prp-9 (Matrin-type domain-containing protein) in Caenorhabditis elegans

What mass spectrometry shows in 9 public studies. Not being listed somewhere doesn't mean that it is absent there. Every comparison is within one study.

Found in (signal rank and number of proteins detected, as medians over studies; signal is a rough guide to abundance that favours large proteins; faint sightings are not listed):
gonad	no. 820 of 2500 (1 study)
embryo	no. 930 of 1900 (1 study)
whole animal	no. 1800 of 5000 (3 studies, 1100 to 2500)
whole organism	no. 1700 of 4300 (4 studies, 1400 to 1900)

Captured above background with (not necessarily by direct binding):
UV-crosslinked vs non-crosslinked oligo(dT) capture, wild type, in oligo(dT) pull-downs from young adult wild-type Caenorhabditis elegans worms: quantified only in WT crosslinked (n=2)

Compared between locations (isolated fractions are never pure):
gonad vs intestine, single-worm tissue, in Caenorhabditis elegans: 21× higher (n=6)
gonad vs intestine, tissue pooled from five worms, in Caenorhabditis elegans: 5.6× higher (n=4)